Proteome of untreated human patient-derived GNS166 glioma stem cells [1-515 of 3611]

GNS166 is a glioma stem cell line derived from a human glioblastoma. It is grown as an adherent culture on laminin in serum-free DMEM/F12 with N2, B27, EGF and basic FGF, conditions that keep the cells stem-like. Whole-cell protein extracts were digested and analysed by label-free mass spectrometry.

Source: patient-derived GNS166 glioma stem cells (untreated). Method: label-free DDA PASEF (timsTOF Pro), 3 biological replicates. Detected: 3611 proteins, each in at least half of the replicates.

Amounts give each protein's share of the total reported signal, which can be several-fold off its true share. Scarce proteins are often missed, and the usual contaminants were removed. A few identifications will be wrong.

rank	symbol	protein name	share (%)
1	H4C1	Histone H4	2.9
2	GAPDH	Glyceraldehyde-3-phosphate dehydrogenase	2.6
3	VIM	Vimentin	2.4
4	ACTG1	Actin, cytoplasmic 2	2.2
5	EEF1A1	Elongation factor 1-alpha 1	1.2
6	ANXA2	Annexin A2	1.1
7	TUBB	Tubulin beta chain	0.88
8	PKM	Pyruvate kinase PKM	0.85
9	TKT	Transketolase	0.79
10	ENO1	Alpha-enolase	0.74
11	FLNA	Filamin-A	0.6
12	HSP90AA1	Heat shock protein HSP 90-alpha	0.52
13	ANXA1	Annexin A1	0.52
14	LMNA	Prelamin-A/C	0.51
15	HSPA8	Heat shock cognate 71 kDa protein	0.49
16	HNRNPU	Heterogeneous nuclear ribonucleoprotein U	0.47
17	HSPA5	Endoplasmic reticulum chaperone BiP	0.47
18	PYGB	Glycogen phosphorylase, brain form	0.46
19	PGK1	Phosphoglycerate kinase 1	0.42
20	LDHB	L-lactate dehydrogenase B chain	0.41
21	RPS16	Small ribosomal subunit protein uS9	0.39
22	ACTN4	Alpha-actinin-4	0.36
23	P4HB	Protein disulfide-isomerase	0.35
24	HNRNPC	Heterogeneous nuclear ribonucleoproteins C1/C2	0.34
25	HSP90AB1	Heat shock protein HSP 90-beta	0.34
26	CLTC	Clathrin heavy chain 1	0.32
27	GPI	Glucose-6-phosphate isomerase	0.32
28	ALDOA	Fructose-bisphosphate aldolase A	0.32
29	LDHA	L-lactate dehydrogenase A chain	0.32
30	HNRNPK	Heterogeneous nuclear ribonucleoprotein K	0.31
31	PTBP1	Polypyrimidine tract-binding protein 1	0.3
32	RPLP0	Large ribosomal subunit protein uL10	0.3
33	RPS3A	Small ribosomal subunit protein eS1	0.29
34	CD44	CD44 antigen	0.29
35	UBA1	Ubiquitin-like modifier-activating enzyme 1	0.28
36	HSPD1	60 kDa heat shock protein, mitochondrial	0.28
37	SLC2A1	Solute carrier family 2, facilitated glucose transporter member 1	0.28
38	CANX	Calnexin	0.28
39	H2BC4	Histone H2B type 1-C/E/F/G/I	0.27
40	RPL23	Large ribosomal subunit protein uL14	0.27
41	S100A10	Protein S100-A10	0.27
42	RPS18	Small ribosomal subunit protein uS13	0.27
43	RPS27A	Ubiquitin-ribosomal protein eS31 fusion protein	0.27
44	LRRC59	Leucine-rich repeat-containing protein 59	0.27
45	VCP	Transitional endoplasmic reticulum ATPase	0.25
46	RPL7	Large ribosomal subunit protein uL30	0.25
47	PPIA	Peptidyl-prolyl cis-trans isomerase A	0.25
48	SLC25A3	Solute carrier family 25 member 3	0.25
49	RPL7A	Large ribosomal subunit protein eL8	0.24
50	MATR3	Matrin-3	0.24
51	SLC25A5	ADP/ATP translocase 2	0.24
52	EEF1G	Elongation factor 1-gamma	0.24
53	MYH9	Myosin-9	0.24
54	DHX9	ATP-dependent RNA helicase A	0.24
55	RPL10A	Large ribosomal subunit protein uL1	0.23
56	RPL12	Large ribosomal subunit protein uL11	0.22
57	HNRNPA2B1	Heterogeneous nuclear ribonucleoproteins A2/B1	0.22
58	RAN	GTP-binding nuclear protein Ran	0.22
59	YWHAZ	14-3-3 protein zeta/delta	0.22
60	RPS8	Small ribosomal subunit protein eS8	0.22
61	RPN1	Dolichyl-diphosphooligosaccharide--protein glycosyltransferase subunit 1	0.21
62	TPI1	Triosephosphate isomerase	0.21
63	RPL18	Large ribosomal subunit protein eL18	0.21
64	SNRPD3	Small nuclear ribonucleoprotein Sm D3	0.21
65	MAP1B	Microtubule-associated protein 1B	0.21
66	HNRNPD	Heterogeneous nuclear ribonucleoprotein D0	0.21
67	HSP90B1	Endoplasmin	0.21
68	TUFM	Elongation factor Tu, mitochondrial	0.21
69	PRDX6	Peroxiredoxin-6	0.21
70	GSTP1	Glutathione S-transferase P	0.21
71	ATP5F1A	ATP synthase F(1) complex subunit alpha, mitochondrial	0.21
72	ATP5F1B	ATP synthase F(1) complex subunit beta, mitochondrial	0.2
73	NPM1	Nucleophosmin	0.2
74	RTN4	Reticulon-4	0.2
75	AP1S2	AP-1 complex subunit sigma-2	0.19
76	RPS4X	Small ribosomal subunit protein eS4, X isoform	0.19
77	MACROH2A1	Core histone macro-H2A.1	0.19
78	UCHL1	Ubiquitin carboxyl-terminal hydrolase isozyme L1	0.19
79	MDH1	Malate dehydrogenase, cytoplasmic	0.19
80	YWHAE	14-3-3 protein epsilon	0.19
81	CORO1C	Coronin-1C	0.18
82	RPL38	Large ribosomal subunit protein eL38	0.18
83	ANXA5	Annexin A5	0.18
84	KPNB1	Importin subunit beta-1	0.18
85	PFKP	ATP-dependent 6-phosphofructokinase, platelet type	0.17
86	RPL11	Large ribosomal subunit protein uL5	0.17
87	PRKDC	DNA-dependent protein kinase catalytic subunit	0.17
88	G6PD	Glucose-6-phosphate 1-dehydrogenase	0.17
89	RPS2	Small ribosomal subunit protein uS5	0.17
90	RPS10	Small ribosomal subunit protein eS10	0.17
91	HNRNPM	Heterogeneous nuclear ribonucleoprotein M	0.17
92	RPL30	Large ribosomal subunit protein eL30	0.17
93	RPL4	Large ribosomal subunit protein uL4	0.17
94	NES	Nestin	0.17
95	RPS9	Small ribosomal subunit protein uS4	0.17
96	CLIC1	Chloride intracellular channel protein 1	0.17
97	TAGLN2	Transgelin-2	0.17
98	H2BC21	Histone H2B type 2-E	0.17
99	XRCC5	X-ray repair cross-complementing protein 5	0.16
100	RPL14	Large ribosomal subunit protein eL14	0.16
101	XRCC6	X-ray repair cross-complementing protein 6	0.16
102	PHB2	Prohibitin-2	0.16
103	HSPA1A	Heat shock 70 kDa protein 1A	0.16
104	HNRNPA1	Heterogeneous nuclear ribonucleoprotein A1	0.16
105	ACTN1	Alpha-actinin-1	0.16
106	H2AZ1	Histone H2A.Z	0.16
107	PRPF8	Pre-mRNA-processing-splicing factor 8	0.16
108	LAMP2	Lysosome-associated membrane glycoprotein 2	0.16
109	ILF3	Interleukin enhancer-binding factor 3	0.15
110	GDI2	Rab GDP dissociation inhibitor beta	0.15
111	EEF2	Elongation factor 2	0.15
112	FDFT1	Squalene synthase	0.15
113	BLTP3A	Bridge-like lipid transfer protein family member 3A	0.15
114	PCBP2	Poly(rC)-binding protein 2	0.15
115	RPL3	Large ribosomal subunit protein uL3	0.15
116	CENPB	Major centromere autoantigen B	0.15
117	PLEC	Plectin	0.15
118	ILF2	Interleukin enhancer-binding factor 2	0.15
119	PPIB	Peptidyl-prolyl cis-trans isomerase B	0.15
120	PGAM1	Phosphoglycerate mutase 1	0.15
121	AHCY	Adenosylhomocysteinase	0.15
122	PDIA6	Protein disulfide-isomerase A6	0.15
123	RPS19	Small ribosomal subunit protein eS19	0.15
124	MDH2	Malate dehydrogenase, mitochondrial	0.14
125	CYCS	Cytochrome c	0.14
126	VCL	Vinculin	0.14
127	CCT3	T-complex protein 1 subunit gamma	0.14
128	ATP5MF	ATP synthase F(0) complex subunit f, mitochondrial	0.14
129	CKB	Creatine kinase B-type	0.14
130	DNAJB1	DnaJ homolog subfamily B member 1	0.14
131	TALDO1	Transaldolase	0.14
132	RPN2	Dolichyl-diphosphooligosaccharide--protein glycosyltransferase subunit 2	0.14
133	EIF4A1	Eukaryotic initiation factor 4A-I	0.14
134	FASN	Fatty acid synthase	0.14
135	CCT7	T-complex protein 1 subunit eta	0.14
136	VDAC3	Non-selective voltage-gated ion channel VDAC3	0.14
137	NME2	Nucleoside diphosphate kinase B	0.13
138	PTGES3	Prostaglandin E synthase 3	0.13
139	CCT8	T-complex protein 1 subunit theta	0.13
140	ACLY	ATP-citrate synthase	0.13
141	TUBA1C	Tubulin alpha-1C chain	0.13
142	PGD	6-phosphogluconate dehydrogenase, decarboxylating	0.13
143	RPL6	Large ribosomal subunit protein eL6	0.13
144	IQGAP1	Ras GTPase-activating-like protein IQGAP1	0.13
145	RPS11	Small ribosomal subunit protein uS17	0.13
146	RPS15A	Small ribosomal subunit protein uS8	0.13
147	PRDX1	Peroxiredoxin-1	0.13
148	G3BP1	Ras GTPase-activating protein-binding protein 1	0.13
149	RPS13	Small ribosomal subunit protein uS15	0.13
150	CFL1	Cofilin-1	0.13
151	HSPA9	Stress-70 protein, mitochondrial	0.13
152	RPL23A	Large ribosomal subunit protein uL23	0.13
153	HP1BP3	Heterochromatin protein 1-binding protein 3	0.12
154	ANP32B	Acidic leucine-rich nuclear phosphoprotein 32 family member B	0.12
155	TCP1	T-complex protein 1 subunit alpha	0.12
156	DHCR24	Delta(24)-sterol reductase	0.12
157	CS	Citrate synthase, mitochondrial	0.12
158	CCT4	T-complex protein 1 subunit delta	0.12
159	STAT3	Signal transducer and activator of transcription 3	0.12
160	ATP1A1	Sodium/potassium-transporting ATPase subunit alpha-1	0.12
161	EZR	Ezrin	0.12
162	HADHA	Trifunctional enzyme subunit alpha, mitochondrial	0.12
163	CAVIN1	Caveolae-associated protein 1	0.12
164	GANAB	Neutral alpha-glucosidase AB	0.12
165	EEF1D	Elongation factor 1-delta	0.12
166	HNRNPL	Heterogeneous nuclear ribonucleoprotein L	0.12
167	DHCR7	7-dehydrocholesterol reductase	0.12
168	RPS3	Small ribosomal subunit protein uS3	0.11
169	CNN3	Calponin-3	0.11
170	NACA	Nascent polypeptide-associated complex subunit alpha, muscle-specific form	0.11
171	NONO	Non-POU domain-containing octamer-binding protein	0.11
172	RPL36	Large ribosomal subunit protein eL36	0.11
173	PDIA3	Protein disulfide-isomerase A3	0.11
174	PSMD11	26S proteasome non-ATPase regulatory subunit 11	0.11
175	S100A6	Protein S100-A6	0.11
176	RPSA	Small ribosomal subunit protein uS2	0.11
177	MAP4	Microtubule-associated protein 4	0.11
178	HMGB1	High mobility group protein B1	0.11
179	RPS17	Small ribosomal subunit protein eS17	0.11
180	RPL32	Large ribosomal subunit protein eL32	0.11
181	RPL35	Large ribosomal subunit protein uL29	0.11
182	PPP2R1A	Serine/threonine-protein phosphatase 2A 65 kDa regulatory subunit A alpha isoform	0.11
183	RAC1	Ras-related C3 botulinum toxin substrate 1	0.11
184	HNRNPR	Heterogeneous nuclear ribonucleoprotein R	0.1
185	RPL22	Large ribosomal subunit protein eL22	0.1
186	PARP1	Poly [ADP-ribose] polymerase 1	0.1
187	PCNA	Proliferating cell nuclear antigen	0.1
188	ATP5F1C	ATP synthase F(1) complex subunit gamma, mitochondrial	0.1
189	RPL15	Large ribosomal subunit protein eL15	0.1
190	AHNAK	Neuroblast differentiation-associated protein AHNAK	0.1
191	RAB7A	Ras-related protein Rab-7a	0.099
192	RPL19	Large ribosomal subunit protein eL19	0.099
193	CD81	CD81 antigen	0.099
194	RACK1	Small ribosomal subunit protein RACK1	0.098
195	CALR	Calreticulin	0.098
196	CALM2	Calmodulin-2	0.098
197	HNRNPAB	Heterogeneous nuclear ribonucleoprotein A/B	0.098
198	RPL17	Large ribosomal subunit protein uL22	0.098
199	SFPQ	Splicing factor, proline- and glutamine-rich	0.098
200	NAP1L1	Nucleosome assembly protein 1-like 1	0.098
201	H1-5	Histone H1.5	0.098
202	PDIA4	Protein disulfide-isomerase A4	0.098
203	RPL31	Large ribosomal subunit protein eL31	0.098
204	UQCRC2	Cytochrome b-c1 complex subunit 2, mitochondrial	0.097
205	MYOF	Myoferlin	0.097
206	RPL27	Large ribosomal subunit protein eL27	0.097
207	KHDRBS1	KH domain-containing, RNA-binding, signal transduction-associated protein 1	0.097
208	VDAC1	Non-selective voltage-gated ion channel VDAC1	0.096
209	DEK	Protein DEK	0.096
210	YWHAB	14-3-3 protein beta/alpha	0.096
211	CYB5R3	NADH-cytochrome b5 reductase 3	0.096
212	LMNB1	Lamin-B1	0.096
213	CAND1	Cullin-associated NEDD8-dissociated protein 1	0.095
214	RPL18A	Large ribosomal subunit protein eL20	0.095
215	RPL21	Large ribosomal subunit protein eL21	0.095
216	TRIM28	Transcription intermediary factor 1-beta	0.095
217	RPL13	Large ribosomal subunit protein eL13	0.095
218	TXNRD1	Thioredoxin reductase 1, cytoplasmic	0.094
219	RALY	RNA-binding protein Raly	0.094
220	TUBB4B	Tubulin beta-4B chain	0.094
221	MARS1	Methionine--tRNA ligase, cytoplasmic	0.093
222	PSMD6	26S proteasome non-ATPase regulatory subunit 6	0.093
223	CCT6A	T-complex protein 1 subunit zeta	0.093
224	ATP1B3	Sodium/potassium-transporting ATPase subunit beta-3	0.092
225	FDPS	Farnesyl pyrophosphate synthase	0.092
226	CAV1	Caveolin-1	0.092
227	RPS20	Small ribosomal subunit protein uS10	0.091
228	ACTR3	Actin-related protein 3	0.091
229	CYC1	Cytochrome c1, heme protein, mitochondrial	0.09
230	GCDH	Glutaryl-CoA dehydrogenase, mitochondrial	0.09
231	PRDX2	Peroxiredoxin-2	0.089
232	RPS14	Small ribosomal subunit protein uS11	0.089
233	FH	Fumarate hydratase, mitochondrial	0.089
234	ITGB1	Integrin beta-1	0.089
235	ATP5PO	ATP synthase peripheral stalk subunit OSCP, mitochondrial	0.087
236	EMD	Emerin	0.087
237	SUPT16H	FACT complex subunit SPT16	0.087
238	SRSF1	Serine/arginine-rich splicing factor 1	0.087
239	ARF4	ADP-ribosylation factor 4	0.086
240	EIF5B	Eukaryotic translation initiation factor 5B	0.086
241	AKR1B1	Aldo-keto reductase family 1 member B1	0.085
242	DDX3X	ATP-dependent RNA helicase DDX3X	0.085
243	SLC3A2	Amino acid transporter heavy chain SLC3A2	0.085
244	CAP1	Adenylyl cyclase-associated protein 1	0.084
245	SET	Protein SET	0.084
246	MTCH2	Mitochondrial carrier homolog 2	0.083
247	RPL5	Large ribosomal subunit protein uL18	0.083
248	CCT5	T-complex protein 1 subunit epsilon	0.082
249	DDOST	Dolichyl-diphosphooligosaccharide--protein glycosyltransferase 48 kDa subunit	0.082
250	GSTM3	Glutathione S-transferase Mu 3	0.081
251	GOT2	Aspartate aminotransferase, mitochondrial	0.081
252	HSPA4	Heat shock 70 kDa protein 4	0.081
253	DDX21	Nucleolar RNA helicase 2	0.081
254	RPL27A	Large ribosomal subunit protein uL15	0.081
255	EIF2S3	Eukaryotic translation initiation factor 2 subunit 3	0.08
256	EEF1B2	Elongation factor 1-beta	0.08
257	DHX15	ATP-dependent RNA helicase DHX15	0.079
258	CCT2	T-complex protein 1 subunit beta	0.079
259	KPNA2	Importin subunit alpha-1	0.079
260	PRKCSH	Glucosidase 2 subunit beta	0.079
261	HNRNPUL2	Heterogeneous nuclear ribonucleoprotein U-like protein 2	0.079
262	MYL6	Myosin light polypeptide 6	0.079
263	EHD4	EH domain-containing protein 4	0.079
264	RPS24	Small ribosomal subunit protein eS24	0.079
265	NPEPPS	Puromycin-sensitive aminopeptidase	0.078
266	PSIP1	PC4 and SFRS1-interacting protein	0.077
267	GPD2	Glycerol-3-phosphate dehydrogenase, mitochondrial	0.077
268	PDHA1	Pyruvate dehydrogenase E1 component subunit alpha, somatic form, mitochondrial	0.077
269	PABPC1	Polyadenylate-binding protein 1	0.077
270	TLN1	Talin-1	0.076
271	CAST	Calpastatin	0.076
272	CSNK2A1	Casein kinase II subunit alpha	0.076
273	PA2G4	Proliferation-associated protein 2G4	0.076
274	LRPPRC	Leucine-rich PPR motif-containing protein, mitochondrial	0.076
275	SHMT2	Serine hydroxymethyltransferase, mitochondrial	0.076
276	HK1	Hexokinase-1	0.076
277	MSN	Moesin	0.076
278	CCDC47	PAT complex subunit CCDC47	0.075
279	PHB1	Prohibitin 1	0.075
280	SERBP1	SERPINE1 mRNA-binding protein 1	0.075
281	PCBP1	Poly(rC)-binding protein 1	0.075
282	CTSD	Cathepsin D	0.075
283	ELAVL1	ELAV-like protein 1	0.074
284	RRBP1	Ribosome-binding protein 1	0.074
285	RPS5	Small ribosomal subunit protein uS7	0.073
286	DDX5	Probable ATP-dependent RNA helicase DDX5	0.073
287	PTPN1	Tyrosine-protein phosphatase non-receptor type 1	0.073
288	PEBP1	Phosphatidylethanolamine-binding protein 1	0.073
289	ATP2A2	Sarcoplasmic/endoplasmic reticulum calcium ATPase 2	0.073
290	SYNCRIP	Heterogeneous nuclear ribonucleoprotein Q	0.073
291	U2AF2	Splicing factor U2AF 65 kDa subunit	0.072
292	TMED10	Transmembrane emp24 domain-containing protein 10	0.072
293	ATP5PB	ATP synthase peripheral stalk subunit b, mitochondrial	0.072
294	RPS25	Small ribosomal subunit protein eS25	0.071
295	TPM3	Tropomyosin alpha-3 chain	0.071
296	CD70	CD70 antigen	0.071
297	APMAP	Adipocyte plasma membrane-associated protein	0.07
298	LSG1	Large subunit GTPase 1 homolog	0.07
299	MAPRE1	Microtubule-associated protein RP/EB family member 1	0.07
300	QARS1	Glutamine--tRNA ligase	0.07
301	HPRT1	Hypoxanthine-guanine phosphoribosyltransferase	0.069
302	RPL8	Large ribosomal subunit protein uL2	0.069
303	RAB5C	Ras-related protein Rab-5C	0.069
304	ARF1	ADP-ribosylation factor 1	0.069
305	MAT2A	S-adenosylmethionine synthase isoform type-2	0.069
306	FSCN1	Fascin	0.069
307	ITGA3	Integrin alpha-3	0.069
308	RPL9	Large ribosomal subunit protein uL6	0.069
309	SPTAN1	Spectrin alpha chain, non-erythrocytic 1	0.068
310	RPS26	Small ribosomal subunit protein eS26	0.068
311	TOP1	DNA topoisomerase 1	0.068
312	ALDOC	Fructose-bisphosphate aldolase C	0.068
313	DPYSL2	Dihydropyrimidinase-related protein 2	0.068
314	SERPINH1	Serpin H1	0.068
315	VDAC2	Non-selective voltage-gated ion channel VDAC2	0.067
316	GET3	ATPase GET3	0.067
317	C1QBP	Complement component 1 Q subcomponent-binding protein, mitochondrial	0.067
318	HADHB	Trifunctional enzyme subunit beta, mitochondrial	0.067
319	NNT	NAD(P) transhydrogenase, mitochondrial	0.067
320	SNRPD2	Small nuclear ribonucleoprotein Sm D2	0.067
321	ANP32E	Acidic leucine-rich nuclear phosphoprotein 32 family member E	0.066
322	WDR1	WD repeat-containing protein 1	0.066
323	RPL24	Large ribosomal subunit protein eL24	0.066
324	RARS1	Arginine--tRNA ligase, cytoplasmic	0.066
325	CSE1L	Exportin-2	0.066
326	MYO1C	Unconventional myosin-Ic	0.066
327	EIF4G1	Eukaryotic translation initiation factor 4 gamma 1	0.065
328	GNG12	Guanine nucleotide-binding protein G(I)/G(S)/G(O) subunit gamma-12	0.065
329	DDX17	Probable ATP-dependent RNA helicase DDX17	0.065
330	RPL37A	Large ribosomal subunit protein eL43	0.065
331	EIF3A	Eukaryotic translation initiation factor 3 subunit A	0.064
332	DNAJA1	DnaJ homolog subfamily A member 1	0.064
333	GOT1	Aspartate aminotransferase, cytoplasmic	0.064
334	TECR	Very-long-chain enoyl-CoA reductase	0.064
335	ALYREF	THO complex subunit 4	0.063
336	NSDHL	Sterol-4-alpha-carboxylate 3-dehydrogenase, decarboxylating	0.063
337	GPC4	Glypican-4	0.063
338	PSMB1	Proteasome subunit beta type-1	0.063
339	RPS7	Small ribosomal subunit protein eS7	0.063
340	HM13	Signal peptide peptidase	0.063
341	IMMT	MICOS complex subunit MIC60	0.063
342	RAB14	Ras-related protein Rab-14	0.063
343	AP2M1	AP-2 complex subunit mu	0.063
344	SLC25A6	ADP/ATP translocase 3	0.063
345	RPL29	Large ribosomal subunit protein eL29	0.063
346	PSMD2	26S proteasome non-ATPase regulatory subunit 2	0.062
347	GNAS	Guanine nucleotide-binding protein G(s) subunit alpha isoforms short	0.062
348	PLS3	Plastin-3	0.061
349	PAICS	Bifunctional phosphoribosylaminoimidazole carboxylase/phosphoribosylaminoimidazole succinocarboxamide synthetase	0.061
350	SSRP1	FACT complex subunit SSRP1	0.061
351	API5	Apoptosis inhibitor 5	0.061
352	PSMD3	26S proteasome non-ATPase regulatory subunit 3	0.061
353	IPO7	Importin-7	0.06
354	BCAP31	B-cell receptor-associated protein 31	0.06
355	SLC25A1	Tricarboxylate transport protein, mitochondrial	0.06
356	RCC1	Regulator of chromosome condensation	0.06
357	DYNC1H1	Cytoplasmic dynein 1 heavy chain 1	0.06
358	YBX1	Y-box-binding protein 1	0.06
359	SPTBN1	Spectrin beta chain, non-erythrocytic 1	0.06
360	PSMD13	26S proteasome non-ATPase regulatory subunit 13	0.06
361	GMDS	GDP-mannose 4,6 dehydratase	0.058
362	PSMA4	Proteasome subunit alpha type-4	0.058
363	HSD17B12	Very-long-chain 3-oxoacyl-CoA reductase	0.058
364	SLC25A11	Mitochondrial 2-oxoglutarate/malate carrier protein	0.058
365	ALCAM	CD166 antigen	0.058
366	CKAP4	Cytoskeleton-associated protein 4	0.058
367	ESYT1	Extended synaptotagmin-1	0.058
368	TNPO1	Transportin-1	0.058
369	RPL13A	Large ribosomal subunit protein uL13	0.057
370	HMGB2	High mobility group protein B2	0.057
371	MCM2	DNA replication licensing factor MCM2	0.057
372	RPS6	Small ribosomal subunit protein eS6	0.057
373	SNRPD1	Small nuclear ribonucleoprotein Sm D1	0.057
374	EIF3M	Eukaryotic translation initiation factor 3 subunit M	0.057
375	IPO5	Importin-5	0.057
376	BSG	Basigin	0.057
377	TOP2A	DNA topoisomerase 2-alpha	0.057
378	PRMT1	Protein arginine N-methyltransferase 1	0.056
379	FLNB	Filamin-B	0.056
380	POLDIP3	Polymerase delta-interacting protein 3	0.056
381	CD9	CD9 antigen	0.056
382	MAGOH	Protein mago nashi homolog	0.055
383	ERP29	Endoplasmic reticulum resident protein 29	0.055
384	SEPTIN2	Septin-2	0.055
385	RBM14	RNA-binding protein 14	0.055
386	DST	Dystonin	0.055
387	COPA	Coatomer subunit alpha	0.054
388	AIFM1	Apoptosis-inducing factor 1, mitochondrial	0.054
389	TFRC	Transferrin receptor protein 1	0.054
390	HMGA1	High mobility group protein HMG-I/HMG-Y	0.054
391	TRAP1	Heat shock protein 75 kDa, mitochondrial	0.054
392	TOMM22	Mitochondrial import receptor subunit TOM22 homolog	0.054
393	SND1	Staphylococcal nuclease domain-containing protein 1	0.054
394	DBN1	Drebrin	0.054
395	IPO9	Importin-9	0.054
396	EIF3B	Eukaryotic translation initiation factor 3 subunit B	0.054
397	GNAI2	Guanine nucleotide-binding protein G(i) subunit alpha-2	0.053
398	SLC1A5	Neutral amino acid transporter B(0)	0.053
399	MIF	Macrophage migration inhibitory factor	0.053
400	COPB1	Coatomer subunit beta	0.053
401	XPO1	Exportin-1	0.053
402	NCBP1	Nuclear cap-binding protein subunit 1	0.053
403	MCM3	DNA replication licensing factor MCM3	0.053
404	EIF4G2	Eukaryotic translation initiation factor 4 gamma 2	0.053
405	SF3B2	Splicing factor 3B subunit 2	0.053
406	PGRMC1	Membrane-associated progesterone receptor component 1	0.052
407	CTNNA1	Catenin alpha-1	0.052
408	HACD3	Very-long-chain (3R)-3-hydroxyacyl-CoA dehydratase 3	0.052
409	ARPC3	Actin-related protein 2/3 complex subunit 3	0.052
410	IDH2	Isocitrate dehydrogenase [NADP], mitochondrial	0.052
411	ACSL3	Fatty acid CoA ligase Acsl3	0.052
412	PSMA6	Proteasome subunit alpha type-6	0.052
413	SNRNP200	U5 small nuclear ribonucleoprotein 200 kDa helicase	0.052
414	STIP1	Stress-induced-phosphoprotein 1	0.052
415	ST13	Hsc70-interacting protein	0.051
416	RBM39	RNA-binding protein 39	0.051
417	APEX1	DNA repair nuclease/redox regulator APEX1	0.051
418	FEN1	Flap endonuclease 1	0.051
419	SNRPE	Small nuclear ribonucleoprotein E	0.051
420	VARS1	Valine--tRNA ligase	0.051
421	HNRNPUL1	Heterogeneous nuclear ribonucleoprotein U-like protein 1	0.05
422	CCAR2	Cell cycle and apoptosis regulator protein 2	0.05
423	SORBS2	Sorbin and SH3 domain-containing protein 2	0.05
424	STT3B	Dolichyl-diphosphooligosaccharide--protein glycosyltransferase subunit STT3B	0.05
425	TMEM33	Transmembrane protein 33	0.05
426	SSR4	Translocon-associated protein subunit delta	0.05
427	PRKAR1A	cAMP-dependent protein kinase type I-alpha regulatory subunit	0.05
428	LTA4H	Leukotriene A-4 hydrolase	0.05
429	LMNB2	Lamin-B2	0.049
430	LGALS1	Galectin-1	0.049
431	SSB	Lupus La protein	0.049
432	AP2A1	AP-2 complex subunit alpha-1	0.049
433	HSD17B4	Peroxisomal multifunctional enzyme type 2	0.049
434	ESD	S-formylglutathione hydrolase	0.049
435	ALDH18A1	Delta-1-pyrroline-5-carboxylate synthase	0.049
436	SNRPN	Small nuclear ribonucleoprotein-associated protein N	0.049
437	ACO2	Aconitate hydratase, mitochondrial	0.049
438	LARS1	Leucine--tRNA ligase, cytoplasmic	0.048
439	MCM7	DNA replication licensing factor MCM7	0.048
440	NOP56	Nucleolar protein 56	0.048
441	PRDX3	Thioredoxin-dependent peroxide reductase, mitochondrial	0.048
442	IDH3B	Isocitrate dehydrogenase [NAD] subunit beta, mitochondrial	0.048
443	DLD	Dihydrolipoyl dehydrogenase, mitochondrial	0.048
444	SMS	Spermine synthase	0.047
445	FLOT2	Flotillin-2	0.047
446	SF3A1	Splicing factor 3A subunit 1	0.047
447	IARS1	Isoleucine--tRNA ligase, cytoplasmic	0.047
448	PUF60	Poly(U)-binding-splicing factor PUF60	0.047
449	RUVBL1	RuvB-like 1	0.047
450	ACADVL	Very long-chain specific acyl-CoA dehydrogenase, mitochondrial	0.047
451	ACOT7	Cytosolic acyl coenzyme A thioester hydrolase	0.047
452	DPM1	Dolichol-phosphate mannosyltransferase subunit 1	0.047
453	PRDX4	Peroxiredoxin-4	0.047
454	RHOA	Transforming protein RhoA	0.047
455	DPYSL3	Dihydropyrimidinase-related protein 3	0.047
456	RUVBL2	RuvB-like 2	0.047
457	ACAT2	Acetyl-CoA acetyltransferase, cytosolic	0.046
458	RPLP2	Large ribosomal subunit protein P2	0.046
459	CYB5B	Cytochrome b5 type B	0.046
460	CD63	CD63 antigen	0.046
461	SFXN1	Sideroflexin-1	0.046
462	SLC25A4	ADP/ATP translocase 1	0.046
463	GDI1	Rab GDP dissociation inhibitor alpha	0.046
464	TXNDC5	Thioredoxin domain-containing protein 5	0.046
465	RPS23	Small ribosomal subunit protein uS12	0.046
466	ACTR2	Actin-related protein 2	0.045
467	PSMD7	26S proteasome non-ATPase regulatory subunit 7	0.045
468	GSR	Glutathione reductase, mitochondrial	0.045
469	GNAI3	Guanine nucleotide-binding protein G(i) subunit alpha-3	0.045
470	MCM5	DNA replication licensing factor MCM5	0.045
471	CAPRIN1	Caprin-1	0.045
472	RPL10	Large ribosomal subunit protein uL16	0.045
473	TMEM43	Transmembrane protein 43	0.045
474	PTGR1	Prostaglandin reductase 1	0.044
475	OLA1	Obg-like ATPase 1	0.044
476	MTHFD1	C-1-tetrahydrofolate synthase, cytoplasmic	0.044
477	CPNE3	Copine-3	0.044
478	NASP	Nuclear autoantigenic sperm protein	0.044
479	PSMA7	Proteasome subunit alpha type-7	0.043
480	ECPAS	Proteasome adapter and scaffold protein ECM29	0.043
481	NARS1	Asparagine--tRNA ligase, cytoplasmic	0.043
482	PSMB3	Proteasome subunit beta type-3	0.043
483	HNRNPA0	Heterogeneous nuclear ribonucleoprotein A0	0.043
484	SMU1	WD40 repeat-containing protein SMU1	0.043
485	VAT1	Synaptic vesicle membrane protein VAT-1 homolog	0.043
486	CTNND1	Catenin delta-1	0.043
487	DNM1L	Dynamin-1-like protein	0.042
488	DDB1	DNA damage-binding protein 1	0.042
489	SARS1	Serine--tRNA ligase, cytoplasmic	0.042
490	ATL3	Atlastin-3	0.042
491	HNRNPA3	Heterogeneous nuclear ribonucleoprotein A3	0.042
492	LAP3	Cytosol aminopeptidase	0.042
493	EPRS1	Bifunctional glutamate/proline--tRNA ligase	0.042
494	PSMB5	Proteasome subunit beta type-5	0.042
495	EIF3E	Eukaryotic translation initiation factor 3 subunit E	0.042
496	PDE1C	Dual specificity calcium/calmodulin-dependent 3',5'-cyclic nucleotide phosphodiesterase 1C	0.041
497	DKC1	H/ACA ribonucleoprotein complex subunit DKC1	0.041
498	ATP6V1A	V-type proton ATPase catalytic subunit A	0.041
499	PSMC1	26S proteasome regulatory subunit 4	0.041
500	VPS35	Vacuolar protein sorting-associated protein 35	0.041
501	HYOU1	Hypoxia up-regulated protein 1	0.041
502	HSPH1	Heat shock protein 105 kDa	0.041
503	THRAP3	Thyroid hormone receptor-associated protein 3	0.041
504	TPM1	Tropomyosin alpha-1 chain	0.041
505	NCL	Nucleolin	0.041
506	MAVS	Mitochondrial antiviral-signaling protein	0.041
507	CKAP5	Cytoskeleton-associated protein 5	0.041
508	HNRNPDL	Heterogeneous nuclear ribonucleoprotein D-like	0.041
509	BLVRA	Biliverdin reductase A	0.041
510	SF3A3	Splicing factor 3A subunit 3	0.041
511	SF3B3	Splicing factor 3B subunit 3	0.041
512	SUCLG1	Succinate--CoA ligase [ADP/GDP-forming] subunit alpha, mitochondrial	0.041
513	SNRPA1	U2 small nuclear ribonucleoprotein A'	0.041
514	TUBB3	Tubulin beta-3 chain	0.041
515	ABCE1	ATP-binding cassette sub-family E member 1	0.041

The most abundant proteins are those typical of proliferating cultured cells: histones, glycolytic enzymes such as GAPDH, PKM, ENO1 and aldolase, cytoskeletal actin and tubulin, chaperones and ribosomal proteins. Vimentin ranks near the top, and the glioma stem cell surface marker CD44 is also abundant, which fits a mesenchymal-like glial tumour cell.